Title: House dust mite sensitization versus saline in microdissected airways of male BALB/c mice: polar metabolites (HILIC positive mode)

Male BALB/c mice were sensitized intranasally to house dust mite allergen, or given saline, then challenged on days 12–14. Both groups breathed filtered air. The allergen drives type 2 airway inflammation with mucus production, a model of allergic asthma. Polar metabolites of the microdissected airways were profiled by hydrophilic interaction LC-MS in positive ion mode.

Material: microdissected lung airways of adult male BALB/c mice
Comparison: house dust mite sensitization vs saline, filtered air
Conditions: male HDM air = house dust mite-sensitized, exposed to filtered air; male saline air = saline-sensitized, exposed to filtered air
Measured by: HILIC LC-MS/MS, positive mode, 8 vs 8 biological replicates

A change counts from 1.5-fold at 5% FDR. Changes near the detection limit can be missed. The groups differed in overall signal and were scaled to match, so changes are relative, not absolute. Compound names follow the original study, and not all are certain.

Of 135 compounds compared, 11 were higher and 7 lower in “male HDM air” than in “male saline air”.

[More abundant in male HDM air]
Glu-Ser | 9.3x, 8/8 agree
N-Acetyllactosamine | 4.2x, 8/8 agree
Galacto-N-biose | 3.7x, 8/8 agree
LPC O-18:1 | 3.2x, 8/8 agree
Ala-Ala | 3x, 8/8 agree
IMP | 2.8x, 8/8 agree
Cytidine 2',3'-cyclic phosphate | 2.1x, 8/8 agree
UDP-N-acetylgalactosamine | 2x, 8/8 agree
Ergothioneine | 1.7x, 8/8 agree
TMAO | 1.6x, 8/8 agree
LPC O-16:0 | 1.5x, 7/8 agree

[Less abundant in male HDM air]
SM 18:1;O2/18:0 | 3.4x, 8/8 agree
Betaine aldehyde | 3.2x, 8/8 agree
Arginine | 3.2x, 8/8 agree
PS 18:0_18:1 | 2.6x, 8/8 agree
Adenosine | 2.6x, 8/8 agree
PS 18:0_20:4 | 2.5x, 8/8 agree
PS 18:0_22:6 | 2.4x, 8/8 agree

Mucin-related sugars such as N-acetyllactosamine, galacto-N-biose and UDP-N-acetylgalactosamine rise with allergen. Arginine falls about threefold, in line with the arginase induction known in allergic airway inflammation. Several phosphatidylserine species, a sphingomyelin and adenosine are also lower.